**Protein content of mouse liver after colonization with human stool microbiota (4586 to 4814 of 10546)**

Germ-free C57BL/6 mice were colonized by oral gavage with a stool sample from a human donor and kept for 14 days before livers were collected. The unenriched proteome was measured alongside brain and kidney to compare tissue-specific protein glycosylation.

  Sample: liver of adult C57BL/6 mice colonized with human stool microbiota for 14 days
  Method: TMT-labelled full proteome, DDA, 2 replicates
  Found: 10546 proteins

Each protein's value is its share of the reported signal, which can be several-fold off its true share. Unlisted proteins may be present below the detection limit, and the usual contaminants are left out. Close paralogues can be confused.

rank	gene	accession	name	abundance (ppm)
4586	Aamp	J3QN89	Angio-associated migratory protein	16
4587	Chmp7	Q8R1T1	Charged multivesicular body protein 7	16
4588	Arfip2	Q8K221	Arfaptin-2	16
4589	Kifap3	P70188	Kinesin-associated protein 3	16
4590	Ubqln4	Q99NB8	Ubiquilin-4	16
4591	Trmu	Q9DAT5	Mitochondrial tRNA-specific 2-thiouridylase 1	16
4592	Kmt2d	Q6PDK2	Histone-lysine N-methyltransferase 2D	16
4593	Serf2	P84102	Small EDRK-rich factor 2	16
4594	Sigirr	Q9JLZ8	Single Ig IL-1-related receptor	16
4595	H3f4	A0A8I4SYN6	Histone H3	16
4596	Sbno1	Q689Z5	Protein strawberry notch homolog 1	16
4597	Kcnj16	Q9Z307	Inward rectifier potassium channel 16	16
4598	Ube2h	P62257	Ubiquitin-conjugating enzyme E2 H	16
4599	Stard13	Q923Q2	StAR-related lipid transfer protein 13	16
4600	Utp20	Q5XG71	Small subunit processome component 20 homolog	16
4601	Larp1b	F6U5V1	La ribonucleoprotein 1B	16
4602	Nup58	Q8R332	Nucleoporin p58/p45	16
4603	Dennd5a	Q6PAL8	DENN domain-containing protein 5A	16
4604	Abhd2	Q9QXM0	Monoacylglycerol lipase ABHD2	16
4605	Gtf3c3	Q3TMP1	General transcription factor IIIC, polypeptide 3	16
4606	Ube2g1	P62254	Ubiquitin-conjugating enzyme E2 G1	16
4607	Mid1ip1	Q9CQ20	Mid1-interacting protein 1	16
4608	Them6	Q80ZW2	Protein THEM6	16
4609	Mrpl50	Q8VDT9	Large ribosomal subunit protein mL50	16
4610	Raver1	Q9CW46	Ribonucleoprotein PTB-binding 1	16
4611	Ferry3	Q91YN0	FERRY endosomal RAB5 effector complex subunit 3	16
4612	Jpt2	Q6PGH2	Jupiter microtubule associated homolog 2	16
4613	Actr3b	Q641P0	Actin-related protein 3B	16
4614	Oma1	Q9D8H7	Metalloendopeptidase OMA1, mitochondrial	16
4615	Szrd1	Q6NXN1	SUZ RNA-binding domain-containing	16
4616	Wipi2	Q80W47	WD repeat domain phosphoinositide-interacting protein 2	16
4617	Cmtm4	Q8CJ61	CKLF-like MARVEL transmembrane domain-containing protein 4	16
4618	Dyrk1a	Q61214	Dual specificity tyrosine-phosphorylation-regulated kinase 1A	16
4619	Gnai3	Q9DC51	Guanine nucleotide-binding protein G(i) subunit alpha-3	16
4620	S100a11	P50543	Protein S100-A11	16
4621	Map1lc3a	Q91VR7	Microtubule-associated protein 1 light chain 3 alpha	16
4622	Tmem43	Q9DBS1	Transmembrane protein 43	16
4623	Cyp2j6	O54750	Cytochrome P450 2J6	16
4624	Hltf	Q6PCN7	Helicase-like transcription factor	16
4625	Smarcb1	Q9Z0H3	SWI/SNF-related matrix-associated actin-dependent regulator of chromatin subfamily B member 1	16
4626	Ppfia4	B8QI36	Liprin-alpha 4	16
4627	Nbeal1	E9PYP2	Neurobeachin-like 1	16
4628	Mcc	E9PWI3	Mutated in colorectal cancers	16
4629	Abcb6	Q9DC29	ATP-binding cassette sub-family B member 6	16
4630	Sfn	O70456	14-3-3 protein sigma	16
4631	Tor1a	Q9ER39	Torsin-1A	16
4632	Col15a1	O35206	Collagen alpha-1(XV) chain	16
4633	Man2b2	O54782	Epididymis-specific alpha-mannosidase	16
4634	Cd93	O89103	Complement component C1q receptor	16
4635	Atad2b	E9Q166	ATPase family, AAA domain-containing 2B	16
4636	Fpgs	P48760	Folylpolyglutamate synthase, mitochondrial	16
4637	Ncbp2	Q9CQ49	Nuclear cap-binding protein subunit 2	16
4638	Nt5dc1	Q8C5P5	5'-nucleotidase domain-containing protein 1	16
4639	Elmod2	Q8BGF6	ELMO domain-containing protein 2	16
4640	Rex1bd	Q9CYZ6	Required for excision 1-B domain-containing protein	16
4641	Wwc1	Q5SXA9	Protein KIBRA	16
4642	Nanp	Q9CPT3	N-acylneuraminate-9-phosphatase	16
4643	Amot	Q8VHG2	Angiomotin	16
4644	Inpp5d	Q9ES52	Phosphatidylinositol 3,4,5-trisphosphate 5-phosphatase 1	16
4645	Kbtbd11	Q8BNW9	Kelch repeat and BTB domain-containing protein 11	16
4646	Uqcc3	Q8K2T4	Ubiquinol-cytochrome-c reductase complex assembly factor 3	16
4647	Abi2	P62484	Abl interactor 2	16
4648	Galnt11	Q921L8	Polypeptide N-acetylgalactosaminyltransferase 11	16
4649	Abhd15	Q5F2F2	Protein ABHD15	16
4650	Slain2	Q8CI08	SLAIN motif-containing protein 2	16
4651	Mical1	Q8VDP3	[F-actin]-monooxygenase MICAL1	16
4652	Thoc3	Q8VE80	THO complex subunit 3	16
4653	Psmb9	P28076	Proteasome subunit beta type-9	16
4654	Tenm1	Q9WTS4	Teneurin-1	16
4655	Ogn	Q62000	Mimecan	16
4656	Castor2	Q8CAB8	Cytosolic arginine sensor for mTORC1 subunit 2	16
4657	Arl2	Q9D0J4	ADP-ribosylation factor-like protein 2	16
4658	Serpina10	Q8R121	Protein Z-dependent protease inhibitor	16
4659	Begain	Q68EF6	Brain-enriched guanylate kinase-associated protein	16
4660	Itga9	B8JK39	Integrin alpha-9	16
4661	Trappc14	Q3UTZ3	Trafficking protein particle complex subunit 14	16
4662	Gatd1	Q8BFQ8	Glutamine amidotransferase-like class 1 domain-containing protein 1	16
4663	Rab22a	P35285	Ras-related protein Rab-22A	16
4664	Slc33a1	Q99J27	Acetyl-coenzyme A transporter 1	16
4665	Hax1	O35387	HCLS1-associated protein X-1	16
4666	Bsdc1	Q80Y55	BSD domain-containing protein 1	16
4667	Umod	Q91X17	Uromodulin	16
4668	Mff	Q6PCP5	Mitochondrial fission factor	16
4669	Cfdp1	O88271	Craniofacial development protein 1	16
4670	Fbxo30	Q8BJL1	F-box only protein 30	16
4671	Adgrl3	Q80TS3	Adhesion G protein-coupled receptor L3	16
4672	Hsd17b7	O88736	3-keto-steroid reductase/17-beta-hydroxysteroid dehydrogenase 7	16
4673	Mmgt1	Q8K273	ER membrane protein complex subunit 5	16
4674	Mrpl49	Q9CQ40	Large ribosomal subunit protein mL49	16
4675	Scaf8	Q6DID3	SR-related and CTD-associated factor 8	16
4676	S1pr1	O08530	Sphingosine 1-phosphate receptor 1	16
4677	Rpe	Q8VEE0	Ribulose-phosphate 3-epimerase	16
4678	Sestd1	Q80UK0	SEC14 domain and spectrin repeat-containing protein 1	16
4679	Sccpdh	Q8R127	Saccharopine dehydrogenase-like oxidoreductase	16
4680	Commd1	Q8K4M5	COMM domain-containing protein 1	16
4681	Baiap2l2	Q80Y61	BAR/IMD domain-containing adapter protein 2-like 2	16
4682	Zfyve9	A2A8R0	Zinc finger FYVE domain-containing protein	16
4683	Pacs2	Q3V3Q7	Phosphofurin acidic cluster sorting protein 2	16
4684	Ptp4a1	Q63739	Protein tyrosine phosphatase type IVA 1	16
4685	Ric8a	Q3TIR3	Chaperone Ric-8A	16
4686	H2bc3	Q64475	Histone H2B type 1-B	16
4687	Kif16b	B1AVY7	Kinesin-like protein KIF16B	16
4688	Phf2	Q9WTU0	Lysine-specific demethylase PHF2	16
4689	Trir	Q9D735	Telomerase RNA component interacting RNase	16
4690	Stk3	Q9JI10	Serine/threonine-protein kinase 3	16
4691	Arhgef6	Q8K4I3	Rho guanine nucleotide exchange factor 6	15
4692	Cltrn	Q9ESG4	Collectrin	15
4693	Qrich1	Q3UA37	Transcriptional regulator QRICH1	15
4694	Ston2	Q8BZ60	Stonin-2	15
4695	RO60	O08848	RNA-binding protein Ro60	15
4696	Arhgap39	P59281	Rho GTPase-activating protein 39	15
4697	Mbnl1	Q9JKP5	Muscleblind-like protein 1	15
4698	Snrpd1	P62315	Small nuclear ribonucleoprotein Sm D1	15
4699	Fdx2	Q9CPW2	Ferredoxin-2, mitochondrial	15
4700	Abcc4	E9Q236	ATP-binding cassette sub-family C member 4	15
4701	Emc7	Q9EP72	Endoplasmic reticulum membrane protein complex subunit 7	15
4702	Sh3bp2	Q06649	SH3 domain-binding protein 2	15
4703	Ddx56	Q9D0R4	Probable ATP-dependent RNA helicase DDX56	15
4704	Prkag2	Q91WG5	5'-AMP-activated protein kinase subunit gamma-2	15
4705	Msr1	P30204	Macrophage scavenger receptor types I and II	15
4706	Gkap1	Q9JMB0	G kinase-anchoring protein 1	15
4707	Vps41	Q5KU39	Vacuolar protein sorting-associated protein 41 homolog	15
4708	Slc25a46	Q9CQS4	Mitochondrial outer membrane protein SLC25A46	15
4709	Golga7	Q91W53	Golgin subfamily A member 7	15
4710	Klhl22	Q99JN2	Kelch-like protein 22	15
4711	Map9	Q3TRR0	Microtubule-associated protein 9	15
4712	Lamtor1	Q9CQ22	Ragulator complex protein LAMTOR1	15
4713	Nrbp2	Q91V36	Nuclear receptor-binding protein 2	15
4714	Cracd	Q5PR69	Capping protein-inhibiting regulator of actin dynamics	15
4715	Cdc42bpg	Q80UW5	Serine/threonine-protein kinase MRCK gamma	15
4716	Ssr3	Q9DCF9	Translocon-associated protein subunit gamma	15
4717	Jmy	Q9QXM1	Junction-mediating and -regulatory protein	15
4718	Selenos	Q9BCZ4	Selenoprotein S	15
4719	Prorp	Q8JZY4	Mitochondrial ribonuclease P catalytic subunit	15
4720	Ppip5k1	A2ARP1	Inositol hexakisphosphate and diphosphoinositol-pentakisphosphate kinase 1	15
4721	Rnf31	Q924T7	E3 ubiquitin-protein ligase RNF31	15
4722	Capns1	O88456	Calpain small subunit 1	15
4723	Utp18	Q5SSI6	U3 small nucleolar RNA-associated protein 18 homolog	15
4724	Papola	Q61183	Poly(A) polymerase alpha	15
4725	Hscb	Q8K3A0	Iron-sulfur cluster co-chaperone protein HscB	15
4726	Fgd6	Q69ZL1	FYVE, RhoGEF and PH domain-containing protein 6	15
4727	Carnmt1	Q80UY1	Carnosine N-methyltransferase	15
4728	Abca2	P41234	ATP-binding cassette sub-family A member 2	15
4729	Rab3ip	Q68EF0	Rab-3A-interacting protein	15
4730	Slc44a1	Q6X893	Choline transporter-like protein 1	15
4731	Mrpl27	Q99N92	Large ribosomal subunit protein bL27m	15
4732	Q80WR5	Q80WR5	UPF0688 protein C1orf174 homolog	15
4733	Them4	Q3UUI3	Acyl-coenzyme A thioesterase THEM4	15
4734	Dus3l	Q91XI1	tRNA-dihydrouridine(47) synthase [NAD(P)(+)]-like	15
4735	Pten	O08586	Phosphatidylinositol 3,4,5-trisphosphate 3-phosphatase and dual-specificity protein phosphatase PTEN	15
4736	Pitpnm2	Q6ZPQ6	Membrane-associated phosphatidylinositol transfer protein 2	15
4737	Cdk12	Q14AX6	Cyclin-dependent kinase 12	15
4738	Commd8	Q9CZG3	COMM domain-containing protein 8	15
4739	Cops8	Q8VBV7	COP9 signalosome complex subunit 8	15
4740	Mtif3	Q9CZD5	Translation initiation factor IF-3, mitochondrial	15
4741	Nup37	Q9CWU9	Nucleoporin Nup37	15
4742	Fadd	Q61160	FAS-associated death domain protein	15
4743	Mpp7	Q8BVD5	MAGUK p55 subfamily member 7	15
4744	Cdc23	Q8BGZ4	Cell division cycle protein 23 homolog	15
4745	Usp46	P62069	Ubiquitin carboxyl-terminal hydrolase 46	15
4746	Akr1b7	P21300	Aldo-keto reductase family 1 member B7	15
4747	Plch2	A2AP18	1-phosphatidylinositol 4,5-bisphosphate phosphodiesterase eta-2	15
4748	Cacnb3	P54285	Voltage-dependent L-type calcium channel subunit beta-3	15
4749	Klk1	P15947	Kallikrein-1	15
4750	Agap1	Q8BXK8	Arf-GAP with GTPase, ANK repeat and PH domain-containing protein 1	15
4751	Ttc27	Q8CD92	Tetratricopeptide repeat protein 27	15
4752	Lemd2	Q6DVA0	LEM domain-containing protein 2	15
4753	Ppp1r37	Q8BKR5	Protein phosphatase 1 regulatory subunit 37	15
4754	Zfand2b	Q91X58	AN1-type zinc finger protein 2B	15
4755	Gpatch8	A2A6A1	G patch domain-containing protein 8	15
4756	Ccnk	O88874	Cyclin-K	15
4757	Fastkd5	Q7TMV3	FAST kinase domain-containing protein 5, mitochondrial	15
4758	Elmo2	Q8BHL5	Engulfment and cell motility protein 2	15
4759	Mindy3	Q9CV28	Ubiquitin carboxyl-terminal hydrolase MINDY-3	15
4760	Usp54	Q8BL06	Ubiquitin carboxyl-terminal hydrolase 54	15
4761	Msh6	P54276	DNA mismatch repair protein Msh6	15
4762	Arpin	Q9D0A3	Arpin	15
4763	Ahdc1	Q6PAL7	Transcription factor Gibbin	15
4764	Ndufaf5	A2APY7	Arginine-hydroxylase NDUFAF5, mitochondrial	15
4765	Agpat5	Q9D1E8	1-acyl-sn-glycerol-3-phosphate acyltransferase epsilon	15
4766	Mrps24	Q9CQV5	Small ribosomal subunit protein uS3m	15
4767	Nelfa	Q8BG30	Negative elongation factor A	15
4768	Thoc6	Q5U4D9	THO complex subunit 6 homolog	15
4769	Cacna2d3	Q9Z1L5	Voltage-dependent calcium channel subunit alpha-2/delta-3	15
4770	Vipas39	Q8BGQ1	Spermatogenesis-defective protein 39 homolog	15
4771	Mpv17	P19258	Mitochondrial inner membrane protein Mpv17	15
4772	Slc7a2	P18581	Cationic amino acid transporter 2	15
4773	Ctdp1	Q7TSG2	RNA polymerase II subunit A C-terminal domain phosphatase	15
4774	Nudt3	Q9JI46	Diphosphoinositol polyphosphate phosphohydrolase 1	15
4775	Commd3	Q63829	COMM domain-containing protein 3	15
4776	Ctsl	P06797	Procathepsin L	15
4777	Pitpnc1	Q8K4R4	Cytoplasmic phosphatidylinositol transfer protein 1	15
4778	Pex12	Q8VC48	Peroxisome assembly protein 12	15
4779	Ints10	Q8K2A7	Integrator complex subunit 10	15
4780	Dnajb14	Q149L6	DnaJ homolog subfamily B member 14	15
4781	Ehbp1l1	Q99MS7	EH domain-binding protein 1-like protein 1	15
4782	Mrpl33	Q9CQP0	Large ribosomal subunit protein bL33m	15
4783	Gmpr	Q9DCZ1	GMP reductase 1	15
4784	Samd14	Q8K070	Sterile alpha motif domain-containing protein 14	15
4785	Pcdh7	A0A0A6YY83	Protocadherin 7	15
4786	Ncoa1	P70365	Nuclear receptor coactivator 1	15
4787	Ucp1	P12242	Mitochondrial brown fat uncoupling protein 1	15
4788	Slc44a2	Q8BY89	Choline transporter-like protein 2	15
4789	Stau2	Q8CJ67	Double-stranded RNA-binding protein Staufen homolog 2	15
4790	Tsc22d2	E9Q7M2	TSC22 domain family protein 2	15
4791	Clcn2	Q9R0A1	Chloride channel protein 2	15
4792	Brpf3	B2KF05	Bromodomain and PHD finger-containing protein 3	15
4793	Tmed11	Q9D2R4	Transmembrane emp24 domain-containing protein 11	15
4794	Cdadc1	Q8BMD5	Cytidine and dCMP deaminase domain-containing protein 1	15
4795	Ankzf1	Q80UU1	tRNA endonuclease ANKZF1	15
4796	Trim14	Q8BVW3	Tripartite motif-containing protein 14	15
4797	Tmem63b	Q3TWI9	Mechanosensitive cation channel TMEM63B	15
4798	Ppp1r8	Q8R3G1	Nuclear inhibitor of protein phosphatase 1	15
4799	Synpo2	Q91YE8	Synaptopodin-2	15
4800	Ccdc141	E9Q8Q6	Coiled-coil domain-containing protein 141	15
4801	Commd7	Q8BG94	COMM domain-containing protein 7	15
4802	S100a5	P63084	Protein S100-A5	15
4803	Edem3	Q2HXL6	ER degradation-enhancing alpha-mannosidase-like protein 3	15
4804	Ripor1	Q68FE6	Rho family-interacting cell polarization regulator 1	15
4805	Setd2	E9Q5F9	Histone-lysine N-methyltransferase SETD2	15
4806	Cntnap4	Q99P47	Contactin-associated protein-like 4	15
4807	Hgsnat	Q3UDW8	Heparan-alpha-glucosaminide N-acetyltransferase	15
4808	Isy1	Q69ZQ2	Pre-mRNA-splicing factor ISY1 homolog	15
4809	Slc23a1	Q9Z2J0	Solute carrier family 23 member 1	15
4810	Ldlr	P35951	Low-density lipoprotein receptor	15
4811	Csnk1g3	Q8C4X2	Casein kinase I isoform gamma-3	15
4812	Polr3b	P59470	DNA-directed RNA polymerase III subunit RPC2	15
4813	Rfc2	Q9WUK4	Replication factor C subunit 2	15
4814	Stk11	Q9WTK7	Serine/threonine-protein kinase STK11	15